Phytocyanin domain-containing protein (GLYMA_14G177600) in Glycine max

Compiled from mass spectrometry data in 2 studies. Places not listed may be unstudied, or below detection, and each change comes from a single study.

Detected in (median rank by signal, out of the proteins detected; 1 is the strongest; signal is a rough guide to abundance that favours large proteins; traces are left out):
- root — #2700 of 5500 (1 study)
- leaf — #4900 of 7200 (1 study)

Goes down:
- roots including hypocotyl of 4-day-old soybean seedlings, cultivar Enrei | flooding (2 days) vs non-flooded, in wild type | 8.7x (n=3)
- roots including hypocotyl of 4-day-old soybean seedlings, flooding-tolerant mutant line | flooding (2 days) vs non-flooded, in mutant line | 3.8x (n=3)